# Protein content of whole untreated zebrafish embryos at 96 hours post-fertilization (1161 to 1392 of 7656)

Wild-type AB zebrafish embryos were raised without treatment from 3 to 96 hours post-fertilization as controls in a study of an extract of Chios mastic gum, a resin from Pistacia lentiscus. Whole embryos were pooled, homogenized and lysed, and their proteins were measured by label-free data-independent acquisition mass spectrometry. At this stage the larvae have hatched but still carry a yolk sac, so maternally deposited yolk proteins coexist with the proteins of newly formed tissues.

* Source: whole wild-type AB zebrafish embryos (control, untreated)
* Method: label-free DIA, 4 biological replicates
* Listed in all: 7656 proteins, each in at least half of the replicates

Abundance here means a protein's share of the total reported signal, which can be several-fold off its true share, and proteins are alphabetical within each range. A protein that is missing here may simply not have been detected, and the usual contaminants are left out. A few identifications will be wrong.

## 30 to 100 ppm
a2ml (Alpha-2-macroglobulin-like isoform X2) [A0A8M1PVD2]; actl6a (Actin-like protein 6A isoform X1) [A0A8M2BD91]; adh8b (Alcohol dehydrogenase 8b) [Q7T2J4]; aifm1 (Apoptosis-inducing factor 1, mitochondrial isoform X1) [A0A8M2BCB6]; ap2m1a/ap2m1b (AP-2 complex subunit mu-A) [Q6NWK2]; ard1a (N-terminal amino-acid N(alpha)-acetyltransferase NatA) [Q7T3B8]; aspartic (Nothepsin) [Q9DDE2]; atf7ip (Activating transcription factor 7-interacting protein 1) [A0JME2]; atg7 (Ubiquitin-like modifier-activating enzyme ATG7) [A0A8M9QHT7]; atp2b3b (Calcium-transporting ATPase) [A0A8M9PWI4]; atp5if1a (ATPase inhibitor A, mitochondrial) [A3KNL5]; atp5j (ATP synthase-coupling factor 6, mitochondrial) [Q6NYF7]; atp6v0a1a (V-type proton ATPase subunit a) [A0A8M2BB25]; atp6v1c1a (V-type proton ATPase subunit C 1-A) [Q7T385]; cahz (Carbonic anhydrase) [Q92051]; calm1a (Calmodulin) [Q6PI52]; camk2g1 (calcium/calmodulin-dependent protein kinase) [A0A8M2B2E6]; canx (Calmegin) [Q08BY9]; catD (Cathepsin D) [Q8AWD9]; cb1057 (Fibronectin) [A2CEW3]; cb195 (Glutamine synthetase) [Q7T2P7]; cb273 (Importin-5 isoform X1) [B8JHR9].
cb367 (Collagen alpha-3(IX) chain precursor) [F1R1F1]; cb572 (Doublecortin like protein kinase_1) [A2A121]; cb870 (glutathione transferase) [E7EZ94]; cd2apl (CD2-associated protein) [F1R1N9]; cdh1 (Cadherin-1) [Q90Z37]; chmp1b (Charged multivesicular body protein 1b) [Q7ZVB1]; chtopa (Chromatin target of PRMT1 protein isoform X1) [A0A8M9PAT6]; chunp6878 (SWI/SNF-related matrix-associated actin-dependent regulator of chromatin subfamily A member 5) [B8A552]; CHUNP6894 (Casein kinase 1, alpha 1) [Q8JHE0]; chunp6910 (MCG1346-like protein) [Q6YMR2]; clptm1 (Putative lipid scramblase CLPTM1) [Q6DEL2]; cluh (Clustered mitochondria protein homolog) [A0JMD0]; col11a2 (Collagen alpha-2(XI) chain isoform X1) [A0A8M2B5Z5]; col14a1a (Collagen alpha-1(XIV) chain isoform X1) [A0A8M3AIZ5]; col17a1a (Collagen, type XVII, alpha 1a isoform X1) [A0A8M2B6Z2]; col4a5 (Collagen alpha-5(IV) chain isoform X1) [A0A8M9QBN0]; coro1cb (Coronin) [A0A8M9QEN6]; CRALBPa (Cellular retinaldehyde-binding protein b) [Q6P027]; csde1 (Cold shock domain-containing protein E1 isoform X1) [A0A8M9QDL2]; ctps1 (CTP synthase 1) [Q6PEI7]; ctsla (Cathepsin L1 isoform X1) [A0A8M2BCJ2]; cyfip1 (Cytoplasmic FMR1-interacting protein 1 homolog) [Q90YM8].
dap1b (Death-associated protein-like 1 homolog) [Q9I9N0]; dctn1a (Dynactin subunit 1) [A0A8M9Q1C7]; ddx3b (RNA helicase) [A0A8M2BG36]; ddx46 (Probable ATP-dependent RNA helicase DDX46) [Q4TVV3]; decorin (Decorin) [Q803T1]; dhdhl (Dhdhl protein) [Q7T379]; dkc1 (H/ACA ribonucleoprotein complex subunit DKC1) [F1Q749]; dnaja2 (DnaJ (Hsp40) homolog, subfamily A, member 2) [Q7ZUP5]; Dpf2 (D4, zinc and double PHD fingers family 2,-like) [Q58E00]; eaat2 (Amino acid transporter) [A0A8N7UZX7]; eef2l2 (Elongation factor 2) [A0A8N7UVM4]; eif2a (Eukaryotic translation initiation factor 2A) [Q4QRJ7]; eif2b4 (Translation initiation factor eIF-2B subunit delta isoform X1) [A0A8M2B7A1]; eif2s3 (Eukaryotic translation initiation factor 2 subunit 3) [F1QGW6]; eif3f (Eukaryotic translation initiation factor 3 subunit F) [A0A8M1NXK7]; eml4 (echinoderm microtubule-associated protein-like 4) [A0A8M6Z9Q6]; erh (Enhancer of rudimentary homolog) [Q98874]; ezr (Ezrin) [Q5TZG5]; fa20c12 (BRI3-binding protein precursor) [A2CEA9]; farsa (Phenylalanine--tRNA ligase alpha subunit) [Q1JPX3]; fb08c07 (Thymosin beta) [Q45QT2]; fb37b08 (SNW domain-containing protein 1) [Q6DRP3].
fb80f04 (Glyoxylate reductase/hydroxypyruvate reductase b) [F1QYH7]; fc21a05 (Poly(U)-binding-splicing factor PUF60 isoform X1) [F1QZ57]; fc28f07 (Interleukin enhancer binding factor 3a isoform X1) [F1QZW7]; fc32e10 (Zinc finger CCCH domain-containing protein 11A) [A0A8M2BGM4]; fc32h03 (NADH-cytochrome b5 reductase) [Q6NYE6]; fc65h12 (Solute carrier family 3 (Amino acid transporter heavy chain), member 2a) [F1QSI9]; fc83f08 (Serine/threonine-protein phosphatase) [F6NMN3]; fi20c06 (Mitochondrial carrier homolog 2) [Q9PUL9]; fj19b07 (EF-hand domain family, member D1) [F1R647]; fj55e05 (Enoyl CoA hydratase, short chain, 1, mitochondrial) [Q7ZZ04]; flnb (Filamin-B isoform X1) [A0A8M6Z8T4]; gatad2b (Transcriptional repressor p66-beta) [A0A8M1N9R4]; gatd3 (Glutamine amidotransferase-like class 1 domain-containing protein 3, mitochondrial) [F1QCN0]; gcdhl (Gcdhl protein) [Q5XJA7]; gkap1 (G kinase-anchoring protein 1) [Q6NWC9]; gnb3 (Gnb3 protein) [Q6P025]; gpb6bb (Glycoprotein M6Bb) [Q5CZM4]; gps1 (COP9 signalosome complex subunit 1 isoform X1) [A0A8M9Q1J0]; gsna (Gelsolin) [A0A8M9P366]; gstR1 (Glutathione S-transferase rho) [Q1L907]; helz (Probable helicase with zinc finger domain) [Q6NYU2]; hnrpr (Heterogeneous nuclear ribonucleoprotein R) [Q7SZC9].
hspa4l (Heat shock protein 4, like) [Q7ZU46]; huwe1 (HECT-type E3 ubiquitin transferase) [A0A8M9Q812]; im:6911985 (Atlastin 3) [A2CEM4]; im:7138260 (Neurobeachin) [E7EZD1]; im:7140733 (Ubiquitin-protein ligase E3A) [Q5U398]; im:7149020 (Niemann-Pick C1 protein isoform X1) [A0A2R8Q2J0]; im:7150327 (Alpha-1,4 glucan phosphorylase) [Q503C7]; itm1 (dolichyl-diphosphooligosaccharide--protein glycotransferase) [Q7ZUY9]; Ku80 (X-ray repair cross-complementing protein 5) [A0A0R4IB13]; lamb2 (Laminin subunit beta-2 isoform X1) [A0A8M2B8V2]; lmo7a (LIM domain only protein 7 isoform X1) [A0A8M9QJL3]; LOC100006895 (Alpha-2-macroglobulin-like) [A0A8M1QLT2]; LOC100331909 (L-rhamnose-binding lectin CSL2-like) [A0A8M1RL41]; LOC110438480 (Deoxyuridine 5'-triphosphate nucleotidohydrolase) [A0A8M9PI68]; LOC557217 (6.8 kDa mitochondrial proteolipid) [B3DFK4]; LOC795051 (Neuroblast differentiation-associated protein AHNAK-like isoform X1) [A0A8M1PS10]; lrp1ab (Low-density lipoprotein receptor-related protein 1 isoform X1) [A0A8M9PTJ2]; lyar (Cell growth-regulating nucleolar protein) [A0A8M1PD89]; magt1 (Dolichyl-diphosphooligosaccharide--protein glycosyltransferase subunit MAGT1) [Q7ZV50]; map2k4A (Dual specificity mitogen-activated protein kinase kinase 4) [B1NA68]; marcksl1a (MARCKS-related protein 1-A) [Q6PD99]; matr3l1.2 (Matrin 3-like isoform X1) [A0A8M2BKD7].
MCM3 (DNA replication licensing factor MCM3) [B8JKC1]; mip2 (Aquaporin-0b) [Q4ZJI3]; mrps22 (28S ribosomal protein S22, mitochondrial) [A5PLF9]; mrps7 (Small ribosomal subunit protein uS7m) [Q498Z6]; mtap (S-methyl-5'-thioadenosine phosphorylase) [Q7ZV22]; myoz1 (Myozenin 1a) [Q6P0T8]; ndufa4 (Cytochrome c oxidase subunit NDUFA4) [Q6PBH5]; ndufa4l (NADH dehydrogenase (Ubiquinone) 1 alpha subcomplex 4, like) [Q7ZTT8]; ndufa9 (NADH dehydrogenase [ubiquinone] 1 alpha subcomplex subunit 9, mitochondrial) [F6NP87]; ndufc2 (NADH dehydrogenase [ubiquinone] 1 subunit C2) [Q5BJK4]; neff1 (Neurofilament light polypeptide) [Q7SZP4]; nid1a (Nidogen 1a) [F1RAG3]; npsnl (Metalloendopeptidase) [F1REP3]; nsfa (Vesicle-fusing ATPase) [A0A8M9PEX3]; nt5c3 (Cytosolic 5'-nucleotidase 3) [Q7SYN4]; nup133 (Nuclear pore complex protein Nup133) [F1QNV4]; obscnb (Obscurin) [A0A8M9PGJ4]; opn1mw1 (Green-sensitive opsin-1) [Q9W6A5]; padi2 (protein-arginine deiminase) [A0A8M2BJD0]; pdcl3 (Phosducin-like protein 3) [Q6P268]; PDIA2 (Protein disulfide-isomerase-like protein of the testis precursor) [Q1RM43]; pleca (Plectin isoform X1) [A0A8M9PDC8].
pnpla7b (Patatin-like phospholipase domain-containing protein 7 isoform X1) [A0A8N7T7U6]; polr2a (DNA-directed RNA polymerase subunit) [A0A0R4IMS9]; ppp3ccb (Serine/threonine-protein phosphatase) [A0A8M2B1V9]; prkra (Interferon-inducible double-stranded RNA-dependent protein kinase activator A homolog) [B0V3F8]; prosc (Pyridoxal phosphate homeostasis protein) [B1H1M3]; prpf39 (Pre-mRNA-processing factor 39) [Q1JPZ7]; psme4b (Proteasome activator complex subunit 4B) [F1R2X6]; ptps (6-pyruvoyl tetrahydrobiopterin synthase) [A5PKS5]; qars (Glutaminyl-tRNA synthetase) [Q7ZWG7]; RALDH2 (Retinal dehydrogenase 2) [Q90XS8]; rbbp7 (Histone-binding protein RBBP7) [Q7ZTY4]; rbfox1/rbfox1l (RNA binding protein fox-1 homolog 1) [Q642J5]; rhoae (Ras homolog family member Ca) [Q7T399]; rpa1 (Replication protein A 70 kDa DNA-binding subunit) [Q6NY74]; ryr1a (Ryanodine receptor 1 isoform X1) [A0A8M6YTI2]; ryr3 (Ryanodine receptor 3 isoform X1) [A0A8M3ALN1]; sb:cb121 (Coatomer subunit beta') [Q6JWU7]; sb:cb578 (Neuroplastin a) [A4IGC1]; sec23b (Protein transport protein SEC23) [A0A8M6Z6P7]; sept6 (Septin) [A0A8M2BKJ6]; serpinb14 (Leukocyte elastase inhibitor) [E7EXC4]; sf3b3 (Splicing factor 3B subunit 3) [Q1LVE8].
sfrs5b (Serine and arginine-rich-splicing factor 5b) [Q6DHJ0]; sh3d21 (SH3 domain-containing protein 21 isoform X1) [A0A8M2B585]; si:bz30i22.4 (Endoplasmic reticulum transmembrane protein) [Q7ZUJ4]; si:ch211-133n4.4 (Si:ch211-133n4.4) [Q08BC3]; si:ch211-207o17.2 (Complement factor H) [E2FHP4]; si:ch211-214k9.2 (ATP-dependent RNA helicase) [F1R2L8]; si:ch211-89f22.2 (Qdpra protein) [A7YT77]; si:dkey-21n12.2 (Amino acid transporter) [D7RVS0]; si:dkey-65b12.6 (IgGFc-binding protein isoform X1) [A0A8M6YYG1]; si:dkey-69o16.5 (Si:dkey-69o16.5) [A0A8M3BCA8]; si:dkey-72l14.9 (EF-hand domain family, member D2) [Q1LVD7]; si:dkeyp-118h9.4 (NADH dehydrogenase [ubiquinone] 1 beta subcomplex subunit 3) [Q6P119]; si:zc14a17.2 (Protein arginine N-methyltransferase 5) [Q503E3]; smarca2 (Probable global transcription activator SNF2L2 isoform X1) [Q7ZSY3]; smndc1 (Survival of motor neuron-related-splicing factor 30) [Q7ZV80]; smyd1a (Histone-lysine N-methyltransferase SMYD1) [A0A8M1PGA4]; snap25b (Synaptosomal-associated protein 25-B) [Q6PC54]; ssrp1 (FACT complex subunit SSRP1) [F1QEB4]; stag1a (Cohesin subunit SA) [E7FC33]; supt6h (Transcription elongation factor SPT6) [Q8UVK2]; syp (Synaptophysin) [B0S5B9]; tag1 (Contactin-2 precursor) [Q9W675].
thoc6 (THO complex subunit 6 homolog) [Q5XJS5]; tmx2b (Thioredoxin-related transmembrane protein 2-B) [Q6IQC7]; TOM70 (Mitochondrial import receptor subunit TOM70) [Q6PBY6]; tpd52l2b (Tumor protein D54 isoform X1) [A0A8M9PWB5]; trappc8 (Trafficking protein particle complex subunit 8) [E7FA12]; ube2ib/ube2ia (SUMO-conjugating enzyme UBC9-B) [Q9DDJ0]; unc45b (Protein unc-45 homolog B) [Q6DGE9]; urod (Uroporphyrinogen decarboxylase) [Q9PTS2]; USMG5 (ATP synthase membrane subunit K, mitochondrial) [H0WES8]; Uvrag1 (UV radiation resistance-associated gene) [E7EY87]; vaspb (Vasodilator-stimulated phosphoprotein b) [Q1LVK6]; vcl (Vinculin) [B3DI32]; vps41 (Vacuolar protein sorting-associated protein 41 homolog) [E7F590]; wu:fa03e10 (Glutamic acid-rich protein) [A0A8M1QV24]; wu:fa11f05 (U4/U6 small nuclear ribonucleoprotein Prp3) [A4QP06]; wu:fa66c10 (Sorting nexin) [Q803H8]; wu:fa97c03 (Glia maturation factor) [Q7ZUD3]; wu:fb11d10 (Proteasome subunit beta) [Q7ZUJ8]; wu:fb16f03 (Eukaryotic translation initiation factor 4 gamma 1) [A0A8M6Z1Q3]; wu:fc56h07 (Ribosomal protein S6 kinase a, polypeptide 1) [Q08CV8]; wu:fd20d04 (2-oxoisovalerate dehydrogenase subunit alpha) [Q4VBU0]; wu:fd20g12 (Nuclear autoantigenic sperm protein) [F1QNE0].
wu:fi16e01 (Uncharacterized protein LOC327541) [F1Q9S3]; wu:fi46h04 (Band 4.1-like protein 2) [A0A8M9P2V3]; wu:fj14c10 (Proteasome (Prosome, macropain) 26S subunit, ATPase, 1b) [Q6IQ72]; wu:fk93e03 (Actin-related protein 2/3 complex subunit) [Q7ZUQ0]; wu:fq41a10 (Si:dkey-276j7.1) [E7FD23]; wu:fx03e08 (Phosphate-regulating endopeptidase homolog, X-linked) [F1R6K1]; xpo1a (Exportin 1 (CRM1 homolog, yeast) b) [A0A8M9PPG9]; yars1 (Tyrosine--tRNA ligase, cytoplasmic) [Q6TGS6]; zgc:101710 (Delta(3,5)-Delta(2,4)-dienoyl-CoA isomerase, mitochondrial) [Q5XJP4]; zgc:109968 (Protein kinase C and casein kinase substrate in neurons 1a) [A0A2R9YJM4]; zgc:110617 (GMP reductase) [Q503G5]; zgc:110714 (Glycylpeptide N-tetradecanoyltransferase) [Q4VBR7]; zgc:112340 (NADH dehydrogenase [ubiquinone] 1 alpha subcomplex subunit 2) [Q4VBI5]; zgc:123307 (Peptidyl-prolyl cis-trans isomerase) [Q3B738]; zgc:153863 (Carboxylic ester hydrolase) [Q08BF1]; zgc:171480 (39S ribosomal protein L55, mitochondrial) [A8WHP2]; zgc:55656 (Long-chain specific acyl-CoA dehydrogenase, mitochondrial) [Q7ZYX3]; zgc:55809 (Serine and arginine-rich-splicing factor 4) [Q802Y1]; zgc:55853 (CDC5 cell division cycle 5-like (S. pombe)) [E9QIC1]; zgc:56210 (Hsp90 co-chaperone Cdc37) [Q7ZV56]; zgc:56717 (NADH dehydrogenase [ubiquinone] 1 alpha subcomplex subunit 6) [Q8AW03]; zgc:63840 (DNA damage-binding protein 1) [Q6PGT6].
zgc:65951 (UV excision repair protein RAD23) [A0A2R8PYT0]; zgc:66314 (Alpha-1,4 glucan phosphorylase) [Q5RKM9]; zgc:77943 (Atrial myosin light chain) [Q7ZUB0]; zgc:85670 (Nuclear migration protein nudC) [Q7ZVD2]; zgc:85809 (Leukotriene A(4) hydrolase) [Q6NUX4]; zgc:85813 (Propionyl Coenzyme A carboxylase, beta polypeptide) [Q6NWC8]; zgc:85979 (Pabpn1 protein) [Q6NUT4]; zgc:86611 (Aldose reductase) [Q6IQU1]; zgc:86762 (26S proteasome non-ATPase regulatory subunit 8) [Q6IQH4]; zgc:86895 (Troponin 1) [Q6IQ92]; zgc:92635 (Elongin-C) [Q502M9]; zgc:92724 (Crystallin, gamma M2d15) [Q6DGY0].